## HNRNPD (Heterogeneous nuclear ribonucleoprotein D0) in Homo sapiens (entries 1 to 279 of 1395)

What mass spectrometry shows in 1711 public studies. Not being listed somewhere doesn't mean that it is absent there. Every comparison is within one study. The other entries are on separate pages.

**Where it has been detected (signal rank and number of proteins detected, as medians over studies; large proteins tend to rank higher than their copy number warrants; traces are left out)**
OV231 cells  rank 21 of 7200 (1 study)
neurons  rank 23 of 5800 (1 study)
double-positive cells  rank 26 of 5800 (1 study)
RC-K8 cells  rank 33 of 7800 (1 study)
Merkel cell carcinoma xenograft tumor (Homo sapiens with Mus musculus)  rank 40 of 11000 (1 study)
OPM-2 cells  rank 35 of 8100 (1 study)
hESC-derived organoids  rank 38 of 7200 (1 study)
PEO1 cells  rank 36 of 6300 (1 study)
NCI-H660 cells  rank 46 of 9500 (1 study)
hematopoietic stem cells  rank 28 of 3500 (1 study)
iPSC-derived dopaminergic neurons  rank 45 of 8800 (1 study)
T-ALL cells  rank 34 of 4800 (2 studies, 18 to 49)
CD8+ CAR-T cells  rank 39 of 6400 (1 study)
LP-1 cells  rank 45 of 8100 (1 study)
stem cell-derived islets  rank 35 of 4700 (1 study)
iPSC-derived endothelial cells  rank 42 of 6700 (1 study)
SU.86.86 cells  rank 46 of 7900 (1 study)
diffuse intrinsic pontine glioma cells  rank 28 of 2600 (1 study)
dentate gyrus  rank 39 of 4900 (1 study)
Flp-In T-REx 293 cells  rank 54 of 8300 (1 study)
neural stem cells  rank 55 of 8400 (2 studies, 32 to 78)
brain organoids (Homo sapiens with Oropouche virus)  rank 44 of 5200 (1 study)
cortical plate  rank 31 of 2600 (1 study)
HMy2.C1R cells  rank 54 of 7700 (1 study)
MUTZ-3 cells  rank 40 of 4200 (1 study)
cerebral organoids  rank 46 of 5400 (9 studies, middle half 41 to 88)
Hep3B2.1-7 cells  rank 51 of 6600 (1 study)
OV81.2 cells  rank 54 of 7200 (1 study)
BeWo b30 cells  rank 41 of 4000 (1 study)
MEG-01 cells  rank 56 of 7300 (2 studies, 33 to 79)
medulloblastoma tumor  rank 62 of 8300 (1 study)
kidney organoids  rank 42 of 3800 (2 studies, 26 to 59)
WaGa cells (Homo sapiens with Merkel cell polyomavirus)  rank 45 of 4200 (1 study)
imBMEP-A cells  rank 43 of 3500 (1 study)
KMS-34 cells  rank 53 of 4700 (1 study)
EOL-1 cells  rank 60 of 5900 (1 study)
intermediate monocytes  rank 52 of 4100 (1 study)
OVCAR-3 cells  rank 70 of 7300 (3 studies, 26 to 110)
PEER cells  rank 48 of 3400 (1 study)
peripheral blood leukemia cells  rank 62 of 5600 (3 studies, 53 to 73)
pluripotent stem cell-derived neurons  rank 53 of 4100 (1 study)
neural stem cell spheroids  rank 43 of 2600 (1 study)
K562 cells  rank 64 of 5900 (24 studies, middle half 43 to 180)
HPB-ALL cells  rank 48 of 3200 (1 study)
mobilized peripheral blood CD34+ cells  rank 77 of 8300 (1 study)
HD-MB03 cells  rank 56 of 4300 (2 studies, 55 to 58)
frontal lobe  rank 47 of 3000 (1 study)
IMR-32 cells  rank 49 of 3200 (1 study)
CD4+ CAR-T cells  rank 63 of 5100 (1 study)
peripheral blood AML blasts  rank 66 of 5500 (1 study)
gingival epithelial cells  rank 30 of 1100 (1 study)
P12-ICHIKAWA cells  rank 53 of 3300 (1 study)
teratoma  rank 54 of 3400 (1 study)
CCRF-CEM cells  rank 56 of 3600 (1 study)
SUP-T1 cells  rank 49 of 2700 (2 studies, 37 to 61)
embryonic stem cells  rank 80 of 7100 (6 studies, 19 to 390)
leukemic stem/progenitor cells  rank 84 of 7800 (1 study)
CD34+ bone marrow cells  rank 61 of 4100 (1 study)
HAP1 cells  rank 80 of 7000 (12 studies, middle half 47 to 130)
iPSC-derived neurons  rank 79 of 6800 (6 studies, 57 to 200)
A2780 cells  rank 76 of 6100 (4 studies, 42 to 110)
LGG275 astrocytoma cells  rank 71 of 5300 (1 study)
bone marrow  rank 60 of 3800 (2 studies, 46 to 75)
RPMI-8226 cells  rank 69 of 4900 (3 studies, 55 to 97)
thymus  rank 55 of 3100 (1 study)
AML cells  rank 76 of 5800 (4 studies, 48 to 270)
patient-derived glioblastoma cells  rank 64 of 4100 (1 study)
B cells  rank 54 of 2900 (3 studies, 6 to 330)
PeTa cells  rank 61 of 3700 (1 study)
medulloblastoma  rank 88 of 7700 (2 studies, 54 to 120)
NT2 cells  rank 80 of 6100 (2 studies, 66 to 93)
VL-17A cells  rank 80 of 6100 (1 study)
HLE-B3 cells  rank 70 of 4600 (1 study)
1411H cells  rank 47 of 2100 (1 study)
chronic lymphocytic leukemia cells  rank 64 of 3800 (3 studies, 41 to 270)
naive B cells  rank 60 of 3300 (2 studies, 42 to 77)
SKM-1 cells  rank 81 of 6000 (1 study)
T-REx-293 cells  rank 88 of 7100 (2 studies, 59 to 120)
BT40 cells  rank 72 of 4600 (1 study)
iPSC-derived midbrain dopaminergic neurons  rank 88 of 6800 (2 studies, 74 to 100)
ALL-SIL cells  rank 61 of 3300 (1 study)
OVCAR-8 cells  rank 83 of 6000 (3 studies, 58 to 100)
choroid plexus organoids  rank 85 of 6300 (1 study)
neuroepithelial stem cells  rank 61 of 3200 (1 study)
cortical neurons  rank 50 of 2200 (1 study)
SK-N-SH cells  rank 62 of 3300 (1 study)
NLF cells  rank 65 of 3600 (1 study)
MM6 cells  rank 84 of 5900 (1 study)
SH-SY5Y cells  rank 92 of 7100 (16 studies, middle half 49 to 200)
Jurkat cells  rank 78 of 5000 (20 studies, middle half 58 to 100)
SET-2 cells  rank 85 of 5900 (1 study)
NBL-S cells  rank 69 of 3900 (1 study)
peripheral blood leukocytes  rank 71 of 4100 (1 study)
MKL-1 cells (Homo sapiens with Merkel cell polyomavirus)  rank 70 of 3900 (1 study)
JeKo-1 cells  rank 84 of 5500 (1 study)
HK-2 cells (Homo sapiens with Severe acute respiratory syndrome coronavirus 2)  rank 75 of 4300 (1 study)
OMM2.5 cells  rank 66 of 3400 (1 study)
ventricular zone  rank 58 of 2600 (1 study)
glioma stem cells  rank 96 of 7000 (3 studies, 66 to 130)
cholangiocytes  rank 99 of 7500 (1 study)
EA.hy926 cells  rank 100 of 7900 (2 studies, 78 to 130)
naive T cells  rank 85 of 5400 (1 study)
endometrium  rank 73 of 4000 (1 study)
endothelial colony forming cells  rank 110 of 8300 (1 study)
LOUCY cells  rank 71 of 3600 (1 study)
TT cells  rank 110 of 8100 (1 study)
HSB-2 cells  rank 68 of 3300 (1 study)
trophectoderm-like cells  rank 110 of 8600 (1 study)
HSMM-C3 cells  rank 76 of 4100 (1 study)
induced regulatory T cells  rank 70 of 3500 (1 study)
prostate cancer organoids  rank 100 of 7100 (1 study)
KYSE-270 cells  rank 110 of 8300 (1 study)
MM.1S cells  rank 90 of 5600 (8 studies, middle half 54 to 110)
293T cells  rank 88 of 5400 (2 studies, 49 to 130)
IGROV1 cells  rank 86 of 5200 (1 study)
iPSC-derived cardiac cells  rank 99 of 6800 (1 study)
H1944 cells  rank 62 of 2700 (1 study)
CuFi-5 cells  rank 73 of 3700 (1 study)
metastatic pancreatic ductal adenocarcinoma tumor  rank 100 of 7000 (1 study)
RH36 cells  rank 79 of 4300 (1 study)
iPSC-derived cardiomyocyte differentiation culture  rank 80 of 4400 (1 study)
MOLT-4 cells  rank 92 of 5600 (2 studies, 57 to 130)
H9 embryonic stem cells  rank 83 of 4600 (1 study)
SEM cells  rank 110 of 8100 (1 study)
chorionic villus  rank 32 of 680 (1 study)
EBC-1 cells  rank 87 of 5000 (2 studies, 38 to 140)
Calu-3 cells  rank 110 of 7400 (2 studies, 92 to 120)
pheochromocytoma cells  rank 75 of 3600 (1 study)
A375R cells  rank 94 of 5600 (1 study)
Expi293F cells  rank 73 of 3400 (1 study)
neural progenitor cells  rank 79 of 4000 (6 studies, 7 to 290)
triple-negative breast cancer cells  rank 60 of 2300 (1 study)
liver metastasis  rank 110 of 7000 (1 study)
ME-1 cells  rank 96 of 5800 (1 study)
conventional CD4+ T cells  rank 69 of 3000 (1 study)
embryoid bodies  rank 110 of 7200 (1 study)
SK-N-SH cells (Homo sapiens with Japanese encephalitis virus)  rank 72 of 3200 (1 study)
HEK293T cells  rank 88 of 4700 (50 studies, middle half 62 to 180)
CD3+ T cells  rank 72 of 3100 (1 study)
KARPAS-45 cells  rank 75 of 3400 (1 study)
TIG-3 cells  rank 110 of 6700 (1 study)
HBLAK cells  rank 64 of 2400 (1 study)
proximal tubular epithelial cells  rank 100 of 6400 (1 study)
regulatory T cells  rank 73 of 3100 (1 study)
T cells  rank 82 of 3700 (7 studies, 52 to 400)
differentiated neurons  rank 76 of 3200 (1 study)
CD34+ hematopoietic stem/progenitor cells  rank 110 of 7000 (1 study)
Ewing sarcoma cells  rank 120 of 7300 (1 study)
SK-N-SH cells (Homo sapiens with West Nile virus)  rank 78 of 3200 (1 study)
HCT-15 cells  rank 110 of 5900 (2 studies, 49 to 160)
CD4+ T cells  rank 100 of 5200 (4 studies, 31 to 180)
PANC-1 and stellate cell co-culture  rank 65 of 2200 (1 study)
LPS141 cells  rank 110 of 6600 (1 study)
iPSC-derived myoblasts  rank 100 of 5700 (1 study)
HEK293 cells  rank 100 of 5300 (54 studies, middle half 65 to 160)
NB4 cells  rank 98 of 4900 (2 studies, 77 to 120)
brain endothelial cells  rank 130 of 8500 (1 study)
VCaP cells  rank 110 of 6300 (2 studies, 77 to 140)
COR-L24 cells  rank 130 of 8500 (1 study)
induced pluripotent stem cells  rank 120 of 7000 (20 studies, middle half 72 to 160)
Huh7 cells (Homo sapiens with SARS coronavirus)  rank 110 of 6500 (1 study)
H460 cells  rank 98 of 4800 (2 studies, 58 to 140)
oral squamous cell carcinoma  rank 96 of 4600 (1 study)
N/TERT-1 keratinocytes  rank 120 of 6900 (1 study)
293T cells (Homo sapiens with Severe acute respiratory syndrome coronavirus 2)  rank 130 of 7600 (1 study)
CHLA-266 cells  rank 76 of 2700 (1 study)
kidney endothelial cells  rank 130 of 8500 (1 study)
HMC3 cells  rank 130 of 8100 (2 studies, 60 to 200)
Ramos cells  rank 98 of 4500 (5 studies, 46 to 170)
MV4-11 cells  rank 120 of 6300 (6 studies, 65 to 390)
NIH:OVCAR-3 cells  rank 100 of 4900 (1 study)
SK-N-BE(2)-C cells  rank 100 of 4700 (1 study)
lymphoma cell lines  rank 140 of 9100 (1 study)
lung endothelial cells  rank 140 of 8500 (1 study)
jejunal enteroids  rank 120 of 6700 (1 study)
cardiac organoids  rank 110 of 5200 (2 studies, 75 to 140)
intrahepatic cholangiocarcinoma cell lines  rank 77 of 2700 (1 study)
UT-7 cells  rank 120 of 5900 (1 study)
BLM cells  rank 130 of 7700 (1 study)
iPSC-derived cardiomyocytes  rank 100 of 4600 (8 studies, middle half 39 to 190)
MOLM-13 cells  rank 100 of 4800 (4 studies, 32 to 240)
activated CD4+ T cells  rank 89 of 3400 (1 study)
HEL92.1.7 cells  rank 120 of 5800 (1 study)
LM2 cells  rank 130 of 7400 (1 study)
HEL cells  rank 110 of 5500 (1 study)
Huh7 cells  rank 120 of 6500 (14 studies, middle half 92 to 170)
mammary epithelial and breast cancer cell lines  rank 100 of 4300 (1 study)
AC16 cells  rank 120 of 6500 (2 studies, 110 to 140)
exocrine pancreas  rank 120 of 5800 (2 studies, 52 to 180)
OECM-1 cells  rank 120 of 6700 (1 study)
DKFZ-BT40 cells  rank 120 of 5600 (1 study)
PL-21 cells  rank 120 of 5700 (1 study)
BE(2)-C cells  rank 110 of 5400 (2 studies, 60 to 170)
MOLT-16 cells  rank 89 of 3400 (1 study)
SK-N-BE(2) cells  rank 120 of 6600 (2 studies, 120 to 130)
SW48 cells  rank 90 of 3400 (1 study)
SK-N-SH cells (Homo sapiens with Severe acute respiratory syndrome coronavirus 2)  rank 110 of 4600 (1 study)
SW1990 cells  rank 130 of 7000 (1 study)
iPSC-derived midbrain progenitor cells  rank 130 of 6700 (1 study)
Huh7 cells (Homo sapiens with Severe acute respiratory syndrome coronavirus 2)  rank 120 of 5900 (2 studies, 110 to 130)
cardiac endothelial cells  rank 140 of 8400 (1 study)
NT2-D1 cells  rank 110 of 4800 (1 study)
HT-29 cells  rank 130 of 7100 (6 studies, 75 to 380)
451Lu cells  rank 100 of 4000 (1 study)
LS174T cells  rank 110 of 4700 (2 studies, 83 to 140)
pancreatic duct-like organoids  rank 110 of 5200 (2 studies, 81 to 150)
SK-MEL-147 cells  rank 140 of 8000 (1 study)
SK-MEL-2 cells  rank 130 of 6600 (1 study)
NALM-6 cells  rank 150 of 8100 (1 study)
PSN1 cells  rank 150 of 8900 (1 study)
pluripotent stem cells  rank 120 of 5600 (1 study)
memory T cells  rank 120 of 5500 (1 study)
gastric cancer cell lines  rank 140 of 7500 (1 study)
pericytes (Homo sapiens with Severe acute respiratory syndrome coronavirus 2)  rank 130 of 6500 (1 study)
ES-2 cells  rank 120 of 4800 (1 study)
HepG2 cells  rank 130 of 5800 (21 studies, middle half 110 to 160)
LN-18 cells  rank 80 of 2300 (1 study)
CD8+ T cell clones  rank 90 of 2800 (1 study)
RD cells  rank 150 of 7700 (2 studies, 89 to 210)
LS1034 cells  rank 150 of 7900 (1 study)
bone marrow leukemic blasts  rank 79 of 2200 (1 study)
astrocytes (Homo sapiens with Human immunodeficiency virus 1 with Severe acute respiratory syndrome coronavirus 2)  rank 130 of 5600 (1 study)
liver endothelial cells  rank 160 of 8400 (1 study)
HPDE cells  rank 86 of 2500 (1 study)
HEK293T cells (Homo sapiens with Severe acute respiratory syndrome coronavirus 2)  rank 120 of 5200 (1 study)
Huh-7 Lunet cells  rank 89 of 2700 (1 study)
HT-1080 cells  rank 120 of 5000 (5 studies, 80 to 200)
prostate cancer cells  rank 120 of 4500 (4 studies, 84 to 200)
SK-BR-3 cells  rank 130 of 5600 (3 studies, 90 to 330)
KG-1a cells  rank 130 of 6000 (1 study)
tonsil  rank 100 of 3600 (2 studies, 63 to 140)
colon organoids  rank 100 of 3300 (3 studies, 91 to 590)
H441 cells  rank 150 of 7600 (3 studies, 140 to 160)
Huh7 xenograft tumor (Homo sapiens with Mus musculus)  rank 120 of 4400 (1 study)
hTERT RPE-1 cells  rank 150 of 7100 (3 studies, 110 to 910)
CD4+CCR6+ T cells  rank 120 of 5000 (1 study)
PNT1A cells  rank 130 of 5300 (1 study)
Panc 10.05 cells  rank 130 of 5500 (1 study)
PLB-985 cells  rank 140 of 5900 (1 study)
differentiated SH-SY5Y cells  rank 65 of 1300 (1 study)
QBI-293 cells  rank 150 of 7000 (1 study)
cultured adipocytes  rank 140 of 6000 (1 study)
SW620 cells  rank 130 of 5000 (6 studies, 100 to 280)
SU-DIPGXIII cells  rank 92 of 2600 (1 study)
ML-2 cells  rank 140 of 5800 (1 study)
SD-1 cells  rank 140 of 5700 (1 study)
HEK293A cells  rank 120 of 4400 (1 study)
Flp-In 293 cells  rank 160 of 7700 (1 study)
THP-1 cells  rank 120 of 4400 (19 studies, middle half 80 to 180)
Calu-3 cells (Homo sapiens with Severe acute respiratory syndrome coronavirus 2)  rank 160 of 7400 (4 studies, 100 to 630)
ECRF24 cells  rank 110 of 3300 (1 study)
aortic endothelial cells  rank 140 of 6100 (2 studies, 110 to 180)
U-937 cells  rank 130 of 4900 (7 studies, 88 to 690)
NCH82 cells  rank 94 of 2600 (1 study)
AMO-1 cells  rank 120 of 3900 (2 studies, 63 to 170)
RKO cells  rank 130 of 5200 (9 studies, middle half 120 to 260)
H1792 cells  rank 100 of 2900 (1 study)
BT-474 cells  rank 140 of 5800 (4 studies, 120 to 260)
MelJuSo cells  rank 130 of 5000 (2 studies, 110 to 160)
HEK293 Flp-In cells  rank 170 of 8400 (1 study)
cultured cancer cells  rank 170 of 8300 (1 study)
MO3.13 cells  rank 80 of 1800 (4 studies, 33 to 150)
DKFZ-BT66 cells  rank 140 of 5700 (1 study)
brainstem organoids  rank 100 of 3000 (1 study)
Huh7 cells (Homo sapiens with Zika virus)  rank 80 of 1800 (1 study)
induced hepatocytes  rank 140 of 5900 (1 study)
Mono-Mac-6 cells  rank 150 of 6000 (1 study)
iPSC-derived astrocytes  rank 160 of 6800 (4 studies, 100 to 230)
AC16 cells (Homo sapiens with Severe acute respiratory syndrome coronavirus 2)  rank 120 of 4400 (1 study)
melanoma  rank 160 of 7300 (3 studies, 97 to 440)
1321N1 cells  rank 200 of 11000 (1 study)
luminal progenitor cells  rank 140 of 5800 (1 study)
OVSAHO cells  rank 130 of 5000 (1 study)
HGEK-16 gingival keratinocytes  rank 110 of 3100 (1 study)
Ishikawa cells  rank 140 of 5400 (2 studies, 110 to 170)
SCC61 cells  rank 110 of 3300 (1 study)
HCT116 cells  rank 140 of 5100 (34 studies, middle half 120 to 260)
ACHN cells  rank 110 of 3400 (1 study)
Capan-2 cells  rank 95 of 2400 (3 studies, 81 to 110)